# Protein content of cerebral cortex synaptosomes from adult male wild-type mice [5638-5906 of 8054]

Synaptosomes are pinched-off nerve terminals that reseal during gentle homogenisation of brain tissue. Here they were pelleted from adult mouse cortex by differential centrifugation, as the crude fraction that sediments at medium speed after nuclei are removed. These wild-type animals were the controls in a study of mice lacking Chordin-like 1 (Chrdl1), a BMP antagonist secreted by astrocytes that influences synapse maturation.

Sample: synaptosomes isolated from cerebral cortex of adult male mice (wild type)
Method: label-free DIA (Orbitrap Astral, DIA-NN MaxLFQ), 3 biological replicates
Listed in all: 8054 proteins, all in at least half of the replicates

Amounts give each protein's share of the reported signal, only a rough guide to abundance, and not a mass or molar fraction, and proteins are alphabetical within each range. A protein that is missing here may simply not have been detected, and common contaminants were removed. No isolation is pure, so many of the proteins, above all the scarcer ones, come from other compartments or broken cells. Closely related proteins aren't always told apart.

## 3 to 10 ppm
symbol	accession	protein_name	annotated_in
1500009L16Rik	1500009L16Rik		
Abcg4	Q91WA9	ATP-binding cassette subfamily G member 4	cell membrane and cytoplasmic vesicle membrane
Ahnak2	Ahnak2		
Alkbh6	Q8K2U2	Probable RNA/DNA demethylase ALKBH6	cytoplasm and nucleus
Ano3	A2AHL1	Anoctamin-3	cell membrane
Apc2	Q9Z1K7	Adenomatous polyposis coli protein 2	cytoplasm and cytoskeleton
Aqp1	Q02013	Aquaporin-1	cell membrane
Aqr	Q8CFQ3	RNA helicase aquarius	nucleus and nucleoplasm
Arb2a	Q3TNH5	Cotranscriptional regulator ARB2A	nucleus and cytoplasm
Arhgef1	Q61210	Rho guanine nucleotide exchange factor 1	cytoplasm and membrane
Arhgef17	Q80U35	Rho guanine nucleotide exchange factor 17	
AW551984	AW551984	von Willebrand factor A domain-containing protein 5A	
Bcas2	Q9D287	Pre-mRNA-splicing factor SPF27	nucleus and nucleolus
Bola3	Q8CEI1	BolA-like protein 3	mitochondrion
Cables1	Q9ESJ1	CDK5 and ABL1 enzyme substrate 1	nucleus and cytoplasm
Cdh12	Q5RJH3	Cadherin-12	cell membrane
Cdh18	Cdh18		
Cdh7	Q8BM92	Cadherin-7	cell membrane
Cemip2	Q5FWI3	Cell surface hyaluronidase	cell membrane
Cirbp	P60824	Cold-inducible RNA-binding protein	nucleus and nucleoplasm
Cntnap5b	Q0V8T8	Contactin-associated protein like 5-2	membrane
Crhbp	Q60571	Corticotropin-releasing factor-binding protein	secreted
Cstf2	Q8BIQ5	Cleavage stimulation factor subunit 2	nucleus
D3Ertd751e	Q8BGN2	UPF0462 protein C4orf33 homolog	
Dcaf5	Q80T85	DDB1- and CUL4-associated factor 5	
Dnph1	Q80VJ3	5-hydroxymethyl-dUMP N-hydrolase	cytoplasm and nucleus
Dph5	Q9CWQ0	Diphthine methyl ester synthase	
Dpy19l3	Q71B07	Protein C-mannosyl-transferase DPY19L3	endoplasmic reticulum
Drd1	Q61616	D(1A) dopamine receptor	cell membrane and endoplasmic reticulum
Dynlt1	P51807	Dynein light chain Tctex-type 1	Golgi and cytoplasm
Dzip3	Q7TPV2	E3 ubiquitin-protein ligase DZIP3	cytoplasm
Eef2k	O08796	Eukaryotic elongation factor 2 kinase	
Elac1	Q8VEB6	Zinc phosphodiesterase ELAC protein 1	cytoplasm and cytosol
Elapor1	A2AFS3	Endosome/lysosome-associated apoptosis and autophagy regulator 1	cell membrane and late endosome membrane
F13a1	Q8BH61	Coagulation factor XIII A chain	cytoplasm and secreted
Fam185a	Q7TPD2	Protein FAM185A	
Fbxl18	Fbxl18		
Fbxo10	Q7TQF2	F-box only protein 10	cytoplasm
Fem1b	Q9Z2G0	Protein fem-1 homolog B	cytoplasm and nucleus
Fen1	P39749	Flap endonuclease 1	nucleus and nucleolus
Fn1	P11276	Fibronectin	secreted and extracellular space
Fut9	O88819	4-galactosyl-N-acetylglucosaminide 3-alpha-L-fucosyltransferase 9	Golgi
Gfod2	Q9CYH5	Glucose-fructose oxidoreductase domain-containing protein 2	secreted and extracellular space
Gid4	Q9CPY6	Glucose-induced degradation protein 4 homolog	
Glmp	Q9JHJ3	Glycosylated lysosomal membrane protein	lysosome
Gulp1	Q8K2A1	PTB domain-containing engulfment adapter protein 1	cytoplasm
Hmgcs2	P54869	Hydroxymethylglutaryl-CoA synthase, mitochondrial	mitochondrion
Irf2bp1	Q8R3Y8	Interferon regulatory factor 2-binding protein 1	nucleus
Jakmip2	Jakmip2		
Kcnh1	Q60603	Voltage-gated delayed rectifier potassium channel KCNH1	cell membrane and nucleus
Klhl11	Q8CE33	Kelch-like protein 11	
Lhfpl2	Q8BGA2	LHFPL tetraspan subfamily member 2 protein	membrane
Lipt2	Q9D009	Octanoyl-[acyl-carrier-protein]:protein N-octanoyltransferase LIPT2, mitochondrial	mitochondrion
Lsm6	P62313	U6 snRNA-associated Sm-like protein LSm6	cytoplasm and nucleus
Lztr1	Q9CQ33	Leucine-zipper-like transcriptional regulator 1	endomembrane system and recycling endosome
Magt1	Q9CQY5	Dolichyl-diphosphooligosaccharide--protein glycosyltransferase subunit MAGT1	cell membrane and endoplasmic reticulum
Mcub	Q810S1	Calcium uniporter regulatory subunit MCUb, mitochondrial	mitochondrion
Mef2a	Q60929	Myocyte-specific enhancer factor 2A	nucleus
Micu2	Q8CD10	Calcium uptake protein 2, mitochondrial	mitochondrion
Mrpl32	Q9DCI9	Large ribosomal subunit protein bL32m	mitochondrion
Mtrex	Q9CZU3	Exosome RNA helicase MTR4	nucleus and nucleoplasm
Myo1f	P70248	Unconventional myosin-If	
Naa12	Naa12		
Ncbp2	Q9CQ49	Nuclear cap-binding protein subunit 2	nucleus and cytoplasm
Ncoa2	Q61026	Nuclear receptor coactivator 2	nucleus
Nolc1	E9Q5C9	Nucleolar and coiled-body phosphoprotein 1	nucleus and nucleolus
Nudt16l1	Q8VHN8	Tudor-interacting repair regulator protein	nucleus
Numa1	E9Q7G0	Nuclear mitotic apparatus protein 1	nucleus and nucleoplasm
Nup133	Q8R0G9	Nuclear pore complex protein Nup133	nucleus and nuclear pore complex
Nup210	Q9QY81	Nuclear pore membrane glycoprotein 210	nucleus and nuclear pore complex
Nup85	Q8R480	Nuclear pore complex protein Nup85	nucleus and nuclear pore complex
Pabpn1	Q8CCS6	Polyadenylate-binding protein 2	cytoplasm and nucleus
Palm3	A2TJV2	Paralemmin-3	cytoplasm and cell membrane
Pbxip1	Q3TVI8	Pre-B-cell leukemia transcription factor-interacting protein 1	cytoplasm and cytoskeleton
Pecr	Q99MZ7	Peroxisomal trans-2-enoyl-CoA reductase	peroxisome
Pfdn6	Q03958	Prefoldin subunit 6	
Pik3c2a	Q61194	Phosphatidylinositol 4-phosphate 3-kinase C2 domain-containing subunit alpha	cell membrane and cytoplasmic vesicle
Pltp	P55065	Phospholipid transfer protein	secreted and nucleus
Pomk	Q3TUA9	Protein O-mannose kinase	endoplasmic reticulum
Ptprc	P06800	Receptor-type tyrosine-protein phosphatase C	cell membrane and membrane raft
Rbm26	Q6NZN0	RNA-binding protein 26	
Rnf112	Q96DY5	RING finger protein 112	membrane and cytoplasm
Rragd	Q7TT45	Ras-related GTP-binding protein D	cytoplasm and nucleus
Rspry1	Q8BVR6	RING finger and SPRY domain-containing protein 1	secreted
Rtf1	A2AQ19	RNA polymerase-associated protein RTF1 homolog	nucleus and nucleoplasm
Sdhaf2	Q8C6I2	Succinate dehydrogenase assembly factor 2, mitochondrial	mitochondrion
Septin10	Q8C650	Septin-10	cytoplasm and cytoskeleton
Sesn3	Q9CYP7	Sestrin-3	cytoplasm
Sf3a3	Q9D554	Splicing factor 3A subunit 3	nucleus
Siae	P70665	Sialate O-acetylesterase	lysosome and cytoplasm
Sipa1l2	Q80TE4	Signal-induced proliferation-associated 1-like protein 2	
Sipa1l3	G3X9J0	Signal-induced proliferation-associated 1-like protein 3	apical cell membrane
Slc25a13	Q9QXX4	Electrogenic aspartate/glutamate antiporter SLC25A13, mitochondrial	mitochondrion
Slc25a17	O70579	Peroxisomal membrane protein PMP34	cytoplasm and peroxisome
Slc5a7	Q8BGY9	High affinity choline transporter 1	presynaptic cell membrane and cell projection
Slit1	Q80TR4	Slit homolog 1 protein	secreted
Smim29	Q8R043	Small integral membrane protein 29	membrane
Sos2	Q02384	Son of sevenless homolog 2	
Spred3	Q6P6N5	Sprouty-related, EVH1 domain-containing protein 3	cell membrane
Srrm1	Q52KI8	Serine/arginine repetitive matrix protein 1	nucleus
Ssh2	Q5SW75	Protein phosphatase Slingshot homolog 2	cytoplasm and cytoskeleton
Stambpl1	Q76N33	AMSH-like protease	
Stau2	Q8CJ67	Double-stranded RNA-binding protein Staufen homolog 2	cytoplasm and nucleus
Stk3	Q9JI10	Serine/threonine-protein kinase 3	cytoplasm and nucleus
Stox2	Q499E5	Storkhead-box protein 2	
Sytl2	Q99N50	Synaptotagmin-like protein 2	melanosome membrane and cell membrane
Taok3	Q8BYC6	Serine/threonine-protein kinase TAO3	cytoplasm and cell membrane
Tbl1x	Q9QXE7	F-box-like/WD repeat-containing protein TBL1X	nucleus
Tbl1xr1	Q8BHJ5	F-box-like/WD repeat-containing protein TBL1XR1	nucleus
Tfcp2	Q9ERA0	Alpha-globin transcription factor CP2	nucleus
Timp2	P25785	Metalloproteinase inhibitor 2	secreted
Tmem106b	Q80X71	Transmembrane protein 106B	late endosome membrane and lysosome
Tmem108	Q8BHE4	Transmembrane protein 108	membrane and postsynaptic density
Tmem132e	Q6IEE6	Transmembrane protein 132E	membrane
Trub1	Q8C0D0	Pseudouridylate synthase TRUB1	nucleus and cytoplasm
Tspan14	Q8QZY6	Tetraspanin-14	cell membrane
Tspan15	F7BWT7	Tetraspanin-15	cell membrane and late endosome membrane
Txndc16	Q7TN22	Thioredoxin domain-containing protein 16	secreted and endoplasmic reticulum
Ubl5	Q9EPV8	Ubiquitin-like protein 5	cytoplasm and nucleus
Upf3b	Upf3b		
Zdhhc21	Q9D270	Palmitoyltransferase ZDHHC21	Golgi and cell membrane
Zfr	O88532	Zinc finger RNA-binding protein	nucleus and cytoplasm
Zmym2	Q9CU65	Zinc finger MYM-type protein 2	nucleus
Zpr1	Q62384	Zinc finger protein ZPR1	nucleus and cytoplasm
Zranb2	Q9R020	Zinc finger Ran-binding domain-containing protein 2	nucleus

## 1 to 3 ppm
symbol	protein_id	description	annotated_in
6330403K07Rik	6330403K07Rik		
Abca3	Q8R420	Phospholipid-transporting ATPase ABCA3	endosome and multivesicular body membrane
Abcb6	Q9DC29	ATP-binding cassette sub-family B member 6	cell membrane and mitochondrion
Adi1	Q99JT9	Acireductone dioxygenase	cytoplasm and nucleus
Adipor1	Q91VH1	Adiponectin receptor protein 1	cell membrane
Ahsa2	Q8N9S3	Activator of 90 kDa heat shock protein ATPase homolog 2	
Akap13	E9Q394	A-kinase anchor protein 13	cytoplasm and cytosol
Alpl	P09242	Alkaline phosphatase, tissue-nonspecific isozyme	cell membrane and extracellular vesicle membrane
Ankrd44	B2RXR6	Serine/threonine-protein phosphatase 6 regulatory ankyrin repeat subunit B	
Antkmt	Q501J2	Adenine nucleotide translocase lysine N-methyltransferase	mitochondrion
Atg4d	Q8BGV9	Cysteine protease ATG4D	cytoplasm and mitochondrion
Atp11c	Q9QZW0	Phospholipid-transporting ATPase 11C	cell membrane and endoplasmic reticulum
Atp23	Q9CWQ3	Mitochondrial inner membrane protease ATP23 homolog	
Bltp2	Q5SYL3	Bridge-like lipid transfer protein family member 2	cell membrane and endoplasmic reticulum
Brap	Q99MP8	BRCA1-associated protein	cytoplasm
Cand2	Q6ZQ73	Cullin-associated NEDD8-dissociated protein 2	nucleus
Cbfb	Q08024	Core-binding factor subunit beta	nucleus
Ccdc9	Q8VC31	Coiled-coil domain-containing protein 9	
Cd2ap	Q9JLQ0	CD2-associated protein	cytoplasm and cytoskeleton
Cdk7	Q03147	Cyclin-dependent kinase 7	nucleus and cytoplasm
Chpf2	Chpf2		
Chrna4	O70174	Neuronal acetylcholine receptor subunit alpha-4	synaptic cell membrane and cell membrane
Cnot6l	Q8VEG6	CCR4-NOT transcription complex subunit 6-like	cytoplasm and nucleus
Cnpy4	Q8BQ47	Protein canopy homolog 4	secreted
Cog8	Q9JJA2	Conserved oligomeric Golgi complex subunit 8	Golgi
Creg1	O88668	Protein CREG1	secreted
Cstf1	Q99LC2	Cleavage stimulation factor subunit 1	nucleus
Ctsc	P97821	Dipeptidyl peptidase 1	lysosome
Cul9	Q80TT8	Cullin-9	cytoplasm
Cwc27	Q3TKY6	Spliceosome-associated protein CWC27 homolog	nucleus
Dek	Q7TNV0	Protein DEK	nucleus
Dennd5a	Q6PAL8	DENN domain-containing protein 5A	Golgi
Dhps	Q3TXU5	Deoxyhypusine synthase	
Dkc1	Q9ESX5	H/ACA ribonucleoprotein complex subunit DKC1	nucleus and nucleolus
Dkk3	Q9QUN9	Dickkopf-related protein 3	secreted
Dnal4	Q9DCM4	Dynein axonemal light chain 4	cytoplasm and cytoskeleton
Dock2	Q8C3J5	Dedicator of cytokinesis protein 2	endomembrane system and cytoplasm
Dok6	Q2MHE5	Docking protein 6	
Dus3l	Q91XI1	tRNA-dihydrouridine(47) synthase [NAD(P)(+)]-like	
Dusp15	Q8R4V2	Dual specificity protein phosphatase 15	cell membrane
Fam135b	Q9DAI6	Protein FAM135B	
Fem1aa	Q9Z2G1	Protein fem-1 homolog A-A	mitochondrion and cytoplasm
Fkbpl	O35450	FK506-binding protein-like	
Flt1	P35969	Vascular endothelial growth factor receptor 1	cell membrane and endosome
Foxk1	P42128	Forkhead box protein K1	nucleus and cytoplasm
Fzd3	Q61086	Frizzled-3	membrane and cell membrane
Ggh	Q9Z0L8	Gamma-glutamyl hydrolase	secreted and extracellular space
Glipr2	Q9CYL5	Golgi-associated plant pathogenesis-related protein 1	Golgi
Glt1d1	A4FUP9	Glycosyltransferase 1 domain-containing protein 1	secreted
Gpat4	Q8K2C8	Glycerol-3-phosphate acyltransferase 4	endoplasmic reticulum
Gpr155	A2AWR3	Lysosomal cholesterol signaling protein	lysosome
Gpr17	Q6NS65	Uracil nucleotide/cysteinyl leukotriene receptor	cell membrane
Grik5	Q61626	Glutamate receptor ionotropic, kainate 5	cell membrane and postsynaptic cell membrane
H1-1	P43275	Histone H1.1	nucleus and chromosome
Hexd	Q3U4H6	Hexosaminidase D	cytoplasm and nucleus
Hrh1	P70174	Histamine H1 receptor	cell membrane
Htatsf1	Q8BGC0	17S U2 SnRNP complex component HTATSF1	nucleus and chromosome
Ica1l	Q3TY65	Islet cell autoantigen 1-like protein	
Ift122	Q6NWV3	Intraflagellar transport protein 122 homolog	cell projection and cilium
Ift81	O35594	Intraflagellar transport protein 81 homolog	cell projection and cilium
Igkv1-117	Igkv1-117	Precursor polypeptide (AA -10 to 121) (413 is 1st base in codon)	
Inpp4b	Q6P1Y8	Type II inositol 3,4-bisphosphate 4-phosphatase	
Itga3	Q62470	Integrin alpha-3	cell membrane and cell projection
Kctd1	Q5M956	BTB/POZ domain-containing protein KCTD1	nucleus
Kptn	Q8VCX6	KICSTOR complex protein kaptin	lysosome and cell projection
Large1	Q9Z1M7	Xylosyl- and glucuronyltransferase LARGE1	Golgi
Ldhd	Q7TNG8	Probable D-lactate dehydrogenase, mitochondrial	mitochondrion
Luc7l	Q9CYI4	Putative RNA-binding protein Luc7-like 1	
Mef2c	Q8CFN5	Myocyte-specific enhancer factor 2C	nucleus and cytoplasm
Mettl9	Q9EPL4	Protein-L-histidine N-pros-methyltransferase	endoplasmic reticulum and mitochondrion
Mfap3l	Q9D3X9	Microfibrillar-associated protein 3-like	cell membrane and nucleus
Mid1ip1	Q9CQ20	Mid1-interacting protein 1	nucleus and cytoplasm
Mme	Q61391	Neprilysin	cell membrane
Mrpl50	Q8VDT9	Large ribosomal subunit protein mL50	mitochondrion
Mtmr10	Q7TPM9	Myotubularin-related protein 10	
Mtmr3	Q8K296	Phosphatidylinositol-3,5-bisphosphate 3-phosphatase MTMR3	cytoplasm and cytosol
Myd88	P22366	Myeloid differentiation primary response protein MyD88	cytoplasm and nucleus
Myorg	Q69ZQ1	Myogenesis-regulating glycosidase	nucleus and endoplasmic reticulum
Nprl3	Q8VIJ8	GATOR1 complex protein NPRL3	lysosome
Nt5dc2	Nt5dc2		
Nucks1	Q80XU3	Nuclear ubiquitous casein and cyclin-dependent kinase substrate 1	nucleus and chromosome
Nxph3	Q91VX5	Neurexophilin-3	secreted
Osbpl11	Q8CI95	Oxysterol-binding protein-related protein 11	late endosome membrane and Golgi
Papola	Q61183	Poly(A) polymerase alpha	nucleus
Pard6a	Q9Z101	Partitioning defective 6 homolog alpha	cytoplasm and cell membrane
Pcbd2	Q9CZL5	Pterin-4-alpha-carbinolamine dehydratase 2	
Pde11a	P0C1Q2	Dual 3',5'-cyclic-AMP and -GMP phosphodiesterase 11A	cytoplasm and cytosol
Pex10	B1AUE5	Peroxisome biogenesis factor 10	peroxisome
Pgghg	Q8BP56	Protein-glucosylgalactosylhydroxylysine glucosidase	
Polr2m	Q6P6I6	DNA-directed RNA polymerase II subunit GRINL1A	nucleus
Prorp	Q8JZY4	Mitochondrial ribonuclease P catalytic subunit	mitochondrion
Prpf6	Q91YR7	Pre-mRNA-processing factor 6	nucleus and nucleoplasm
Psme4	Q5SSW2	Proteasome activator complex subunit 4	cytoplasm and cytosol
Rc3h2	P0C090	Roquin-2	cytoplasm and p-body
Riok3	Q9DBU3	Serine/threonine-protein kinase RIO3	cytoplasm
Rngtt	O55236	mRNA-capping enzyme	nucleus
Rpap1	Q80TE0	RNA polymerase II-associated protein 1	nucleus
Rpusd2	Q149F1	Pseudouridylate synthase RPUSD2	
S1pr5	Q91X56	Sphingosine 1-phosphate receptor 5	cell membrane
Sbno1	Q689Z5	Protein strawberry notch homolog 1	nucleus
Scg3	P47867	Secretogranin-3	cytoplasmic vesicle and secretory vesicle
Sema5a	Q62217	Semaphorin-5A	membrane
Senp8	Q9D2Z4	Sentrin-specific protease 8	
Serinc3	Q9QZI9	Serine incorporator 3	cell membrane and Golgi
Sharpin	Q91WA6	Sharpin	cytoplasm and cytosol
Slc13a3	Q91Y63	Na(+)/dicarboxylate cotransporter 3	cell membrane
Slc25a33	Q3TZX3	Solute carrier family 25 member 33	mitochondrion
Slc30a7	Q9JKN1	Zinc transporter 7	Golgi and cytoplasmic vesicle
Slc38a2	Q8CFE6	Sodium-coupled neutral amino acid symporter 2	cell membrane
Slc6a15	Q8BG16	Sodium-dependent neutral amino acid transporter B(0)AT2	membrane
Slc7a1	Q09143	High affinity cationic amino acid transporter 1	cell membrane
Snrpa1	P57784	U2 small nuclear ribonucleoprotein A'	nucleus
Snx9	Q91VH2	Sorting nexin-9	cytoplasmic vesicle membrane and cell membrane
Sowaha	Q8BLS7	Ankyrin repeat domain-containing protein SOWAHA	
Sowahb	Q8BZW2	Ankyrin repeat domain-containing protein SOWAHB	
Sptlc2	P97363	Serine palmitoyltransferase 2	endoplasmic reticulum
Srd5a3	Q9WUP4	Polyprenal reductase	endoplasmic reticulum
Srp19	Q9D7A6	Signal recognition particle 19 kDa protein	cytoplasm and nucleus
Stac2	Q8R1B0	SH3 and cysteine-rich domain-containing protein 2	cytoplasm and cytosol
Tbc1d14	Q8CGA2	TBC1 domain family member 14	Golgi
Tbc1d19	Tbc1d19		
Tbc1d4	Q8BYJ6	TBC1 domain family member 4	cytoplasm
TCAIM	Q66JZ4	T-cell activation inhibitor, mitochondrial	mitochondrion
Tcof1	O08784	Treacle protein	nucleus and nucleolus
Tdrd7	Q8K1H1	Tudor domain-containing protein 7	cytoplasm
Tesk1	O70146	Dual specificity testis-specific protein kinase 1	cytoplasm and perinuclear region
Tex10	Q3URQ0	Testis-expressed protein 10	nucleus and nucleolus
Tfb1m	Q8JZM0	Dimethyladenosine transferase 1, mitochondrial	mitochondrion
Tmem165	P52875	Putative divalent cation/proton antiporter TMEM165	Golgi
Tmem263	Q9DAM7	Transmembrane protein 263	membrane
Top1	Q04750	DNA topoisomerase 1	nucleus and nucleolus
Tram1l1	Q8QZR0	Translocating chain-associated membrane protein 1-like 1	endoplasmic reticulum
Ttc5	Q99LG4	Tetratricopeptide repeat protein 5	nucleus and cytoplasm
Ttll1	Q91V51	Polyglutamylase complex subunit TTLL1	cytoplasm and cytoskeleton
Ubtd2	Q6PGH0	Ubiquitin domain-containing protein 2	cytoplasm
Unk	Q8BL48	RING finger protein unkempt homolog	cytoplasm
Urm1	Q9D2P4	Ubiquitin-related modifier 1	cytoplasm
Usp48	Q3V0C5	Ubiquitin carboxyl-terminal hydrolase 48	cytoplasm and nucleus
Vstm2a	Q8R0A6	V-set and transmembrane domain-containing protein 2A	secreted
Wdtc1	Q80ZK9	WD and tetratricopeptide repeats protein 1	
Xrcc1	Q60596	DNA repair protein XRCC1	nucleus and chromosome
Ylpm1	Q9R0I7	YLP motif-containing protein 1	nucleus
Yrdc	Q3U5F4	Threonylcarbamoyl-AMP synthase	cytoplasm and mitochondrion
Zmat2	Q9CPW7	Zinc finger matrin-type protein 2	nucleus